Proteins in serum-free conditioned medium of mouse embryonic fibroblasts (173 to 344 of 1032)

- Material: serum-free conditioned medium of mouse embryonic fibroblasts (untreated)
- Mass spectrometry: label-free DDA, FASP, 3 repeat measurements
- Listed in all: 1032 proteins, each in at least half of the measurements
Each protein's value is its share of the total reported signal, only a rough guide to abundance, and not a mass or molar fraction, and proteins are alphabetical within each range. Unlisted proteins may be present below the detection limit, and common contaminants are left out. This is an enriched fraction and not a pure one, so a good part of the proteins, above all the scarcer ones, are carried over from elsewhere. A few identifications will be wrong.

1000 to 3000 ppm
Symbol	Description
Atp6ap2	Renin receptor
Cct2	T-complex protein 1 subunit beta
Cct3	T-complex protein 1 subunit gamma
Cct4	T-complex protein 1 subunit delta
Cdv3	Protein CDV3
Cpq	Carboxypeptidase Q
Eif2s1	Eukaryotic translation initiation factor 2 subunit 1
Erh	Enhancer of rudimentary homolog
Fkbp2	Peptidyl-prolyl cis-trans isomerase FKBP2
Htra1	Serine protease HTRA1
Ltbp1	Latent-transforming growth factor beta-binding protein 1
Naxe	NAD(P)H-hydrate epimerase
Npm3	Nucleoplasmin-3
Pabpc1	Polyadenylate-binding protein 1
Rcc2	Protein RCC2
Rplp0	Large ribosomal subunit protein uL10
Sfn	14-3-3 protein sigma
Sptan1	Spectrin alpha chain, non-erythrocytic 1
Tln1	Talin-1
Vim	Vimentin

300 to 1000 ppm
Gene name	Protein name
Aars1	Alanine--tRNA ligase, cytoplasmic
Acly	ATP-citrate synthase
Actr3	Actin-related protein 3
Ahcy	Adenosylhomocysteinase
Ahsa1	Activator of 90 kDa heat shock protein ATPase homolog 1
Aimp1	Aminoacyl tRNA synthase complex-interacting multifunctional protein 1
Ak2	Adenylate kinase 2, mitochondrial
Akr1a1	Aldo-keto reductase family 1 member A1
Akr1b1	Aldo-keto reductase family 1 member B1
Alad	Delta-aminolevulinic acid dehydratase
Alms1	Centrosome-associated protein ALMS1
Anxa1	Annexin A1
Anxa3	Annexin A3
Apex1	DNA repair nuclease/redox regulator APEX1
Arpc2	Actin-related protein 2/3 complex subunit 2
Arpc4	Actin-related protein 2/3 complex subunit 4
Atic	Bifunctional purine biosynthesis protein ATIC
Bcat1	Branched-chain-amino-acid aminotransferase, cytosolic
Blmh	Bleomycin hydrolase
Bmp1	Bone morphogenetic protein 1
C1ra/C1rb	Complement C1r-A subcomponent
Calu	Calumenin
Cand1	Cullin-associated NEDD8-dissociated protein 1
Cap1	Adenylyl cyclase-associated protein 1
Capg	Macrophage-capping protein
Capns1	Calpain small subunit 1
Capza1	F-actin-capping protein subunit alpha-1
Capzb	F-actin-capping protein subunit beta
Cct5	T-complex protein 1 subunit epsilon
Cct6a	T-complex protein 1 subunit zeta
Cct8	T-complex protein 1 subunit theta
Cdh2	Cadherin-2
Cfl2	Cofilin-2
Clic1	Chloride intracellular channel protein 1
Cltc	Clathrin heavy chain 1
Col3a1	Collagen alpha-1(III) chain
Col6a3	Collagen, type VI, alpha 3
Copa	Coatomer subunit alpha
Cops3	COP9 signalosome complex subunit 3
Coro1c	Coronin-1C
Ctbs	Di-N-acetylchitobiase
Cth	Cystathionine gamma-lyase
Ctsa	Lysosomal protective protein
Ddb1	DNA damage-binding protein 1
Dpp3	Dipeptidyl peptidase 3
Dpysl2	Dihydropyrimidinase-related protein 2
Dpysl3	Dihydropyrimidinase-related protein 3
Eef1b	Elongation factor 1-beta
Eef1d	Elongation factor 1-delta
Efemp2	EGF-containing fibulin-like extracellular matrix protein 2
Eif2s3x/Eif2s3y	Eukaryotic translation initiation factor 2 subunit 3, X-linked
Eif3a	Eukaryotic translation initiation factor 3 subunit A
Eif3c	Eukaryotic translation initiation factor 3 subunit C
Eif3f	Eukaryotic translation initiation factor 3 subunit F
Eif4a1	Eukaryotic initiation factor 4A-I
Eif5	Eukaryotic translation initiation factor 5
Eprs1	Bifunctional glutamate/proline--tRNA ligase
Erp44	Endoplasmic reticulum resident protein 44
Ezr	Ezrin
Fbln1	Fibulin-1
Fbln5	Fibulin-5
Fdps	Farnesyl pyrophosphate synthase
Fkbp3	Peptidyl-prolyl cis-trans isomerase FKBP3
Fkbp4	Peptidyl-prolyl cis-trans isomerase FKBP4
Ganab	Neutral alpha-glucosidase AB
Gdi1	Rab GDP dissociation inhibitor alpha
Ggh	Gamma-glutamyl hydrolase
Grn	Progranulin
Gsn	Gelsolin
Gsto1	Glutathione S-transferase omega-1
Gstp1/Gstp2	Glutathione S-transferase P 1
Hdhd2	Haloacid dehalogenase-like hydrolase domain-containing protein 2
Hexb	Beta-hexosaminidase subunit beta
Hint1	Adenosine 5'-monophosphoramidase HINT1
Hnrnpk	Heterogeneous nuclear ribonucleoprotein K
Hprt1	Hypoxanthine-guanine phosphoribosyltransferase
Hspa5	Endoplasmic reticulum chaperone BiP
Ipo5	Importin-5
Iqgap1	Ras GTPase-activating-like protein IQGAP1
Kars1	Lysine--tRNA ligase
Khsrp	Far upstream element-binding protein 2
Lamb1	Laminin subunit beta-1
Lamc1	Laminin subunit gamma-1
Lap3	Cytosol aminopeptidase
Man2b1	Lysosomal alpha-mannosidase
Matn2	Matrilin-2
Mcm3	DNA replication licensing factor MCM3
Me1	NADP-dependent malic enzyme
Mtap	S-methyl-5'-thioadenosine phosphorylase
Myh9	Myosin-9
Myl6	Myosin light polypeptide 6
Nme1	Nucleoside diphosphate kinase A
Nudc	Nuclear migration protein nudC
Otub1	Ubiquitin thioesterase OTUB1
Paics	Bifunctional phosphoribosylaminoimidazole carboxylase/phosphoribosylaminoimidazole succinocarboxamide synthetase
Park7	Parkinson disease protein 7 homolog
Pcbp1	Poly(rC)-binding protein 1
Pdia6	Protein disulfide-isomerase A6
Pgd	6-phosphogluconate dehydrogenase, decarboxylating
Plcb3	1-phosphatidylinositol 4,5-bisphosphate phosphodiesterase beta-3
Plec	Plectin
Plod1	Procollagen-lysine,2-oxoglutarate 5-dioxygenase 1
Ppp2r1a	Serine/threonine-protein phosphatase 2A 65 kDa regulatory subunit A alpha isoform
Prdx5	Peroxiredoxin-5, mitochondrial
Prep	Prolyl endopeptidase
Prkcsh	Glucosidase 2 subunit beta
Pros1	Vitamin K-dependent protein S
Prpf19	Pre-mRNA-processing factor 19
Psma2	Proteasome subunit alpha type-2
Psmb3	Proteasome subunit beta type-3
Psmb4	Proteasome subunit beta type-4
Psmb5	Proteasome subunit beta type-5
Psme1	Proteasome activator complex subunit 1
Ptk7	Inactive tyrosine-protein kinase 7
Ptms	Parathymosin
Rab11b/Rab11a	Ras-related protein Rab-11B
Ran	GTP-binding nuclear protein Ran
Rars1	Arginine--tRNA ligase, cytoplasmic
Rdx	Radixin
Rnase4	Ribonuclease 4
Rpl10a	Large ribosomal subunit protein uL1
Rps12	Small ribosomal subunit protein eS12
Rps20	Small ribosomal subunit protein uS10
Sars1	Serine--tRNA ligase, cytoplasmic
Serpinf1	Pigment epithelium-derived factor
Sf3b3	Splicing factor 3B subunit 3
Skp1	S-phase kinase-associated protein 1
Snrpd1	Small nuclear ribonucleoprotein Sm D1
Snrpe	Small nuclear ribonucleoprotein E
Snrpg	Small nuclear ribonucleoprotein G
Sptbn1	Spectrin beta chain, non-erythrocytic 1
Srm	Spermidine synthase
Srsf3	Serine/arginine-rich splicing factor 3
Ssrp1	FACT complex subunit SSRP1
Stip1	Stress-induced-phosphoprotein 1
Tagln	Transgelin
Taldo1	Transaldolase
Tcp1	T-complex protein 1 subunit alpha
Tfrc	Transferrin receptor protein 1
Thbs1	Thrombospondin-1
Thrap3	Thyroid hormone receptor-associated protein 3
Timp2	Metalloproteinase inhibitor 2
Txndc17	Thioredoxin domain-containing protein 17
Uba1	Ubiquitin-like modifier-activating enzyme 1
Ube2d3/Ube2d2	Ubiquitin-conjugating enzyme E2 D3
Ube2i	SUMO-conjugating enzyme UBC9
Ube2k	Ubiquitin-conjugating enzyme E2 K
Ube2l3	Ubiquitin-conjugating enzyme E2 L3
Ube2v2	Ubiquitin-conjugating enzyme E2 variant 2
Xpo1	Exportin-1
Yars1	Tyrosine--tRNA ligase, cytoplasmic
Ywhah	14-3-3 protein eta